Cryptococcus neoformans CNAG_06923 – Phosphoketolase [J9VR37]

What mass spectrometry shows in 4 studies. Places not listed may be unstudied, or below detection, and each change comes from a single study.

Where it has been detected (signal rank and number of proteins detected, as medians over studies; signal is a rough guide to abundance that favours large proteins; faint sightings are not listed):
cultured cells  rank 230 of 2700 (3 studies, 34 to 370)

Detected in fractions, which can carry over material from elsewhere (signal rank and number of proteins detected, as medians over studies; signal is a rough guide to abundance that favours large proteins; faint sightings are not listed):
cultured cells, cytoplasm  rank 39 of 820 (1 study)

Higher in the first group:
DMEM at 37°C and 5% CO2 vs YPD at 30°C, wild type [Cryptococcus neoformans KN99 cells]: 3.3× (n=4)

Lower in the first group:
latent isolate UgCl223 vs reference strain KN99α [Cryptococcus neoformans serotype A strains cultured in YPD broth]: 1.8× (n=4)